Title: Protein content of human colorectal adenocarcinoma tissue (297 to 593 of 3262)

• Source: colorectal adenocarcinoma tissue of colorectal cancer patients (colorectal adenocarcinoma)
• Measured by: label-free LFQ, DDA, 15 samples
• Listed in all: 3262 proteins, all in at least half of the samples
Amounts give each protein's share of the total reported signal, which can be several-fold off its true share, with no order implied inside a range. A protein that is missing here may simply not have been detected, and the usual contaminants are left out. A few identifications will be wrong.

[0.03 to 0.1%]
• A0A1W2PNV4 – Actin-related protein 2/3 complex subunit 1A
• ACADVL
• ADH1B
• AK2
• AKR1A1
• ALDH1B1
• ANXA3
• APOB
• APRT
• ASS1
• ATP5PD
• ATP6V1A
• B4E1B2 – Serotransferrin
• CAPN2
• CAT
• CBR1
• CCT3
• CCT7
• CCT8
• CDC42
• CEACAM5
• CFB
• CKAP4
• CLC
• CMPK1
• CNN3
• COL6A2
• COMT
• COPB1
• COPB2
• COX2
• CSPG4
• CSTB
• CTNND1
• CYB5R3
• DDOST
• DDX1
• DLD
• DSTN
• EEF1B2
• EHD2
• ELANE
• EMILIN1
• ESYT1
• ETFA
• ETHE1
• FBN1
• FCGBP
• FH
• FHL1
• FKBP1A
• GART
• GCN1
• GLUD1
• GNB1
• GNB2
• GOT2
• HADH
• HADHB
• HEXB
• HINT1
• HNRNPC
• HNRNPH1
• HNRNPR
• HSD17B4
• HSPA4
• IGHG3
• IGHM
• ILF2
• ILF3
• ITGB1
• JUP
• KRT20
• LAMA4
• LAMB1
• LAMC1
• LONP1
• LTA4H
• MAP4
• MFAP4
• MGST3
• MIF
• MTHFD1
• MYL12B
• MYLK
• NDRG1
• NONO
• NPEPPS
• NUMA1
• OGDH
• PA2G4
• PABPC1
• PALLD
• PCBP2
• PDCD6IP
• PDLIM7
• PDXK
• PFKL
• PGM1
• PHB2
• PLIN3
• PLS1
• PLS3
• PNP
• PPP1CB
• PRDX4
• PREP
• PSMA4
• PYGB
• RAB1B
• RAP1A
• RHOA
• RNPEP
• RPS12
• RPS17
• RPS3
• RPS3A
• RPS4X
• RPS5
• RRBP1
• RSU1
• RTN4
• SAMHD1
• SDHA
• SEPTIN2
• SEPTIN7
• SERPINB1
• SERPINB6
• SF3B1
• SFPQ
• SLC25A3
• SLC25A6
• SNRNP200
• SQOR
• SSB
• STIP1
• STOM
• SYNCRIP
• SYNM
• TALDO1
• TGFB1I1
• TGM2
• TPP1
• TUBB6
• TYMP
• UGP2
• UQCRC1
• UQCRC2
• USP5
• VARS1
• ZYX

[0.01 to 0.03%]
• A1BG
• AARS1
• ACAT1
• ACLY
• ACO1
• ACTR1A
• AKR1B1
• ANP32A
• AOC3
• AP1B1
• APOH
• ARPC3
• ASAH1
• ATP2A2
• ATP5PB
• BLVRB
• CA2
• CALU
• CAPZA1
• CAPZA2
• CAST
• CD9
• CDK3
• CLIC4
• CNN2
• COL18A1
• CORO1C
• COTL1
• COX6B1
• DARS1
• DDAH2
• DDX17
• DDX3X
• DHX15
• DNM2
• DPP3
• DSG2
• ECH1
• EEA1
• EFTUD2
• EIF3A
• EIF6
• ERP29
• ERP44
• F13A1
• FERMT2
• G6PD
• GARS1
• GATD3
• GIGYF2
• GMDS
• GNAI2
• GOT1
• H1-5
• HDLBP
• HK1
• HNRNPD
• HNRNPUL2
• HSPE1
• HSPE1-MOB4
• HSPH1
• HUWE1
• IFI30
• IGHG4
• IPO5
• ITIH2
• KHDRBS1
• KIF5B
• LGALS3BP
• LMNB2
• LRRC59
• LYZ
• MAPK1
• MAPRE1
• ME2
• MGAM2
• MPST
• MTPN
• MYH10
• MYOF
• NANS
• NAPRT
• NDUFS1
• NID1
• NID2
• NNMT
• NUTF2
• PAICS
• PARP1
• PDLIM3
• PEA15
• PGM2
• PGM5
• PIGR
• PLG
• PPP2CA
• PRELP
• PRKAR2A
• PRKCSH
• PRPF8
• PRTN3
• PSMA1
• PSMA2
• PSMB1
• PSMB2
• PSMC4
• PSMD1
• PSMD2
• PYCARD
• QARS1
• RAB11B
• RPL10
• RPL4
• RPL6
• RPL7
• RPL7A
• RPS13
• RTCB
• S100A10
• S100A12
• SAR1A
• SARS1
• SCAMP3
• SEC31A
• SEPTIN9
• SERPINA3
• SERPINC1
• SRSF3
• STAT1
• SYMPK
• TMSB10
• TNS1
• TPSAB1/TPSB2
• TRIM28
• TST
• TTR
• TUBA1A/TUBA3D/TUBA3C/…
• TUBA4A
• TUBB2A
• UQCRFS1/UQCRFS1P1
• VCAN
• VPS16
• VPS35
• XPNPEP1
• XPO1
• YWHAH